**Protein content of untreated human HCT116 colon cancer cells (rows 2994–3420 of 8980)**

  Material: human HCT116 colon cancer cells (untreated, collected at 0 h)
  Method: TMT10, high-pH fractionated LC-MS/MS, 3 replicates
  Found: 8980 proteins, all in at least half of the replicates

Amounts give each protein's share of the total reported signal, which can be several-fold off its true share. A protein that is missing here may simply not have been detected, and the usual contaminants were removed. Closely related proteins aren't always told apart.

  DNAJB4: 57 ppm
  ERCC2: 57 ppm
  VPS45: 57 ppm
  RNPS1: 57 ppm
  FKBP1A: 57 ppm
  MED16: 57 ppm
  RBM5: 57 ppm
  INTS6: 57 ppm
  LRWD1: 57 ppm
  BABAM2: 57 ppm
  RPUSD2: 56 ppm
  KIAA1143: 56 ppm
  GNS: 56 ppm
  CWC15: 56 ppm
  PSTPIP2: 56 ppm
  FAM83H: 56 ppm
  RNF2: 56 ppm
  TP53BP2: 56 ppm
  VPS16: 56 ppm
  UBQLN4: 56 ppm
  STXBP3: 56 ppm
  CASP7: 56 ppm
  NAPG: 56 ppm
  TIMM13: 56 ppm
  SLC27A4: 56 ppm
  LLGL1: 56 ppm
  LCMT1: 56 ppm
  TIGAR: 56 ppm
  SCPEP1: 56 ppm
  ATP5MG: 56 ppm
  SRSF11: 56 ppm
  USP28: 56 ppm
  EXOC3: 56 ppm
  NOP9: 56 ppm
  PODXL: 56 ppm
  ATP6AP2: 56 ppm
  KIAA1217: 56 ppm
  PPM1A: 56 ppm
  MRPL58: 56 ppm
  MRPL40: 56 ppm
  CKMT1A: 56 ppm
  POFUT1: 56 ppm
  SCARB2: 56 ppm
  AUP1: 56 ppm
  IFIT5: 55 ppm
  MELTF: 55 ppm
  PFKFB3: 55 ppm
  MPHOSPH8: 55 ppm
  OTULIN: 55 ppm
  CTCF: 55 ppm
  ZNF462: 55 ppm
  CDK5: 55 ppm
  UTP23: 55 ppm
  DUS3L: 55 ppm
  SYT1: 55 ppm
  FAM98A: 55 ppm
  FAHD1: 55 ppm
  DVL2: 55 ppm
  TOLLIP: 55 ppm
  MAN1B1: 55 ppm
  MED14: 55 ppm
  SEC14L2: 55 ppm
  BIN3: 55 ppm
  LSM6: 55 ppm
  ARAP1: 55 ppm
  TRUB1: 55 ppm
  ZNF512: 55 ppm
  SPOUT1: 55 ppm
  HPF1: 55 ppm
  MRTFB: 55 ppm
  PCYT1A: 55 ppm
  EEFSEC: 55 ppm
  AACS: 55 ppm
  RHOF: 54 ppm
  RAD23A: 54 ppm
  MIDEAS: 54 ppm
  ARL8B: 54 ppm
  POGLUT3: 54 ppm
  POMP: 54 ppm
  FTH1: 54 ppm
  CCDC51: 54 ppm
  ATG5: 54 ppm
  WDCP: 54 ppm
  GSTK1: 54 ppm
  SQSTM1: 54 ppm
  TMED9: 54 ppm
  NVL: 54 ppm
  RPS6KB1: 54 ppm
  ITGB6: 54 ppm
  LPCAT1: 54 ppm
  CTTNBP2NL: 54 ppm
  GPRC5A: 54 ppm
  EHBP1: 54 ppm
  WDR18: 54 ppm
  TLE3: 54 ppm
  ATG3: 54 ppm
  UPP1: 54 ppm
  FMNL2: 54 ppm
  RMND1: 54 ppm
  RASA1: 54 ppm
  NDUFB7: 54 ppm
  RWDD1: 54 ppm
  ZNF185: 54 ppm
  HEATR6: 54 ppm
  PRKD2: 54 ppm
  CETN3: 54 ppm
  RHOT1: 54 ppm
  DCTN3: 54 ppm
  EPB41: 54 ppm
  ATP6V1D: 54 ppm
  FHIP2A: 54 ppm
  ADIRF: 54 ppm
  FNBP4: 54 ppm
  PLA2G4A: 54 ppm
  TOP3A: 54 ppm
  COG5: 53 ppm
  OS9: 53 ppm
  BNIP1: 53 ppm
  HERC1: 53 ppm
  ARMC1: 53 ppm
  PPIC: 53 ppm
  EIF2B4: 53 ppm
  FLOT1: 53 ppm
  TRMT2A: 53 ppm
  APIP: 53 ppm
  PTPRK: 53 ppm
  FAH: 53 ppm
  KIDINS220: 53 ppm
  ATG4B: 53 ppm
  TM9SF1: 53 ppm
  DCTN4: 53 ppm
  TOMM22: 53 ppm
  DR1: 53 ppm
  TANC2: 53 ppm
  SKIC2: 53 ppm
  NDRG3: 53 ppm
  GPATCH8: 53 ppm
  MRPL49: 53 ppm
  RAB4A: 53 ppm
  VPS50: 53 ppm
  MRPL53: 53 ppm
  MAP7: 53 ppm
  SCAF1: 53 ppm
  NOTCH2: 53 ppm
  CYB5R1: 53 ppm
  TACO1: 53 ppm
  UBE3C: 53 ppm
  DPF2: 53 ppm
  CACTIN: 53 ppm
  NCK1: 53 ppm
  FKBP8: 53 ppm
  SRSF5: 53 ppm
  RRP7A: 53 ppm
  NDUFA6: 53 ppm
  PPP1R21: 52 ppm
  STRIP1: 52 ppm
  NIBAN1: 52 ppm
  ATP6AP1: 52 ppm
  CEP250: 52 ppm
  HSP90AB2P: 52 ppm
  TRIM47: 52 ppm
  MAEA: 52 ppm
  YES1: 52 ppm
  STX3: 52 ppm
  FARP1: 52 ppm
  VPS36: 52 ppm
  CLNS1A: 52 ppm
  AAR2: 52 ppm
  DDB2: 52 ppm
  EXOSC8: 52 ppm
  PNKP: 52 ppm
  DEF6: 52 ppm
  EEF1E1: 52 ppm
  RINT1: 52 ppm
  AVL9: 52 ppm
  CHMP7: 52 ppm
  CC2D1B: 52 ppm
  STX18: 52 ppm
  SLC4A7: 52 ppm
  TMTC3: 52 ppm
  SLC7A5: 52 ppm
  FBXL18: 52 ppm
  DIAPH2: 52 ppm
  TNS3: 51 ppm
  PPP6R1: 51 ppm
  NOA1: 51 ppm
  GPAT3: 51 ppm
  SULT1A1/SULT1A2: 51 ppm
  L2HGDH: 51 ppm
  TMEM70: 51 ppm
  MVB12A: 51 ppm
  DNAJC1: 51 ppm
  BTF3L4: 51 ppm
  SPAG7: 51 ppm
  SEPHS1: 51 ppm
  RPS4Y1: 51 ppm
  CDYL: 51 ppm
  KCTD3: 51 ppm
  CCDC12: 51 ppm
  NDUFS6: 51 ppm
  LEO1: 51 ppm
  XPO6: 51 ppm
  TUT7: 51 ppm
  HACD2: 51 ppm
  RNF14: 51 ppm
  POLR1F: 51 ppm
  ENO2: 51 ppm
  EMC7: 51 ppm
  DUS2: 51 ppm
  MRPL48: 51 ppm
  NOL9: 51 ppm
  CRYZL1: 51 ppm
  CNOT9: 51 ppm
  CCDC92: 51 ppm
  TRIM24: 51 ppm
  AIDA: 51 ppm
  IPO8: 51 ppm
  KLKB1: 51 ppm
  BUD23: 51 ppm
  BLM: 51 ppm
  SPG21: 50 ppm
  CHPF: 50 ppm
  HSPG2: 50 ppm
  ZCCHC8: 50 ppm
  ACSS2: 50 ppm
  STX5: 50 ppm
  RAB12: 50 ppm
  BRK1: 50 ppm
  MMP14: 50 ppm
  DUS1L: 50 ppm
  SOAT1: 50 ppm
  BRD1: 50 ppm
  MPST: 50 ppm
  GPX4: 50 ppm
  TCF20: 50 ppm
  NDUFB4: 50 ppm
  TMCO1: 50 ppm
  MED23: 50 ppm
  LSM12: 50 ppm
  GGA1: 50 ppm
  DHCR7: 50 ppm
  POSTN: 50 ppm
  P4HA2: 50 ppm
  APPL1: 50 ppm
  PTRH2: 50 ppm
  TRAF2: 50 ppm
  FNTA: 50 ppm
  SYNJ2BP: 50 ppm
  CDK13: 50 ppm
  ZMYM3: 49 ppm
  RRP8: 49 ppm
  SOX9: 49 ppm
  TNRC6B: 49 ppm
  WASL: 49 ppm
  ANKMY2: 49 ppm
  SENP3: 49 ppm
  ADISSP: 49 ppm
  ARMC8: 49 ppm
  PRKAG1: 49 ppm
  KIF1C: 49 ppm
  NKTR: 49 ppm
  NR2F2: 49 ppm
  SETMAR: 49 ppm
  RICTOR: 49 ppm
  ORC4: 49 ppm
  NUDT9: 49 ppm
  NCOR2: 49 ppm
  CSNK1E: 49 ppm
  NIF3L1: 49 ppm
  DLG5: 49 ppm
  SNF8: 49 ppm
  PHC2: 49 ppm
  IVNS1ABP: 49 ppm
  FBXO30: 49 ppm
  HSPA13: 49 ppm
  RP2: 49 ppm
  POLR2C: 49 ppm
  ARMC10: 49 ppm
  UBL5: 49 ppm
  LOXL4: 49 ppm
  EIPR1: 49 ppm
  ENOSF1: 49 ppm
  TXNDC9: 49 ppm
  ARHGAP17: 49 ppm
  LRP1: 49 ppm
  PAAF1: 49 ppm
  E2F4: 49 ppm
  POLR3C: 49 ppm
  ITSN1: 49 ppm
  DNAJC5: 48 ppm
  BCAP29: 48 ppm
  CD2BP2: 48 ppm
  SLC4A2: 48 ppm
  SRFBP1: 48 ppm
  NUP62: 48 ppm
  MRPS16: 48 ppm
  VAMP7: 48 ppm
  RCC1L: 48 ppm
  TRIP4: 48 ppm
  NCEH1: 48 ppm
  INTS8: 48 ppm
  EHHADH: 48 ppm
  SYNGR2: 48 ppm
  RAPGEF6: 48 ppm
  GOLM2: 48 ppm
  DNM1: 48 ppm
  COPS7A: 48 ppm
  HSPA12A: 48 ppm
  NUP58: 48 ppm
  KMT2D: 48 ppm
  DHODH: 48 ppm
  PCBD2: 48 ppm
  HSDL1: 48 ppm
  UCKL1: 48 ppm
  UBE2Q1: 48 ppm
  BUD13: 48 ppm
  SLX9: 48 ppm
  VSNL1: 48 ppm
  MORC2: 48 ppm
  SMG7: 48 ppm
  ACTR8: 48 ppm
  TTF1: 48 ppm
  RPP38: 48 ppm
  ATM: 48 ppm
  ASPSCR1: 48 ppm
  LEMD2: 48 ppm
  CLPP: 48 ppm
  CFDP1: 48 ppm
  ERLIN2: 48 ppm
  PSPH: 48 ppm
  ASL: 48 ppm
  SEC61B: 48 ppm
  CHMP5: 48 ppm
  HELZ: 48 ppm
  DENR: 48 ppm
  MAPK3: 48 ppm
  MIS18A: 47 ppm
  GATB: 47 ppm
  FBXW11: 47 ppm
  ABHD15: 47 ppm
  PEX3: 47 ppm
  LZTFL1: 47 ppm
  CCDC43: 47 ppm
  POLR1D: 47 ppm
  ACBD5: 47 ppm
  NT5C3A: 47 ppm
  SLC25A12: 47 ppm
  ZCCHC3: 47 ppm
  NT5C3B: 47 ppm
  EXOSC6: 47 ppm
  EML3: 47 ppm
  PPM1B: 47 ppm
  RBIS: 47 ppm
  LIG4: 47 ppm
  MCM3AP: 47 ppm
  PAIP2: 47 ppm
  BRAP: 47 ppm
  CHTF18: 47 ppm
  MMUT: 47 ppm
  CTSC: 47 ppm
  SNX17: 47 ppm
  ASAP1: 47 ppm
  SUN2: 47 ppm
  PARG: 47 ppm
  BCAR3: 47 ppm
  PHKB: 47 ppm
  DHRS7: 47 ppm
  DNAJB14: 47 ppm
  RXRB: 47 ppm
  AARS2: 47 ppm
  CGN: 47 ppm
  HTT: 47 ppm
  MMAB: 47 ppm
  ATP5MJ: 47 ppm
  SOS1: 47 ppm
  NENF: 47 ppm
  FNDC3B: 47 ppm
  DNAJB12: 47 ppm
  CCS: 47 ppm
  ARID1B: 47 ppm
  CLMN: 47 ppm
  CCNK: 47 ppm
  IGBP1: 47 ppm
  GOLPH3: 46 ppm
  TRIM32: 46 ppm
  SPTY2D1: 46 ppm
  ATF7IP: 46 ppm
  CHD2: 46 ppm
  FN3KRP: 46 ppm
  H2AC21: 46 ppm
  NECAP1: 46 ppm
  KIF13B: 46 ppm
  DIAPH3: 46 ppm
  RLIG1: 46 ppm
  PTBP3: 46 ppm
  DBT: 46 ppm
  SEPTIN8: 46 ppm
  CSTB: 46 ppm
  GFPT2: 46 ppm
  TBCC: 46 ppm
  GULP1: 46 ppm
  PQBP1: 46 ppm
  ERCC3: 46 ppm
  KNOP1: 46 ppm
  ARRB2: 46 ppm
  GCAT: 46 ppm
  MICOS13: 46 ppm
  FIGNL1: 46 ppm
  RSBN1L: 46 ppm
  DNM3: 46 ppm
  RDH13: 46 ppm
  EIF1: 46 ppm
  BCAT2: 46 ppm
  RBPJ: 46 ppm
  MAP3K4: 46 ppm
  ADGRE5: 46 ppm
  FN1: 46 ppm
  ATP5F1D: 46 ppm
  MRPS15: 46 ppm
  CDCA8: 46 ppm
  GCDH: 46 ppm
  VAMP3: 46 ppm
  PAK4: 46 ppm
  SF3B6: 46 ppm
  CWC25: 46 ppm
  INPPL1: 46 ppm
  SNAP23: 46 ppm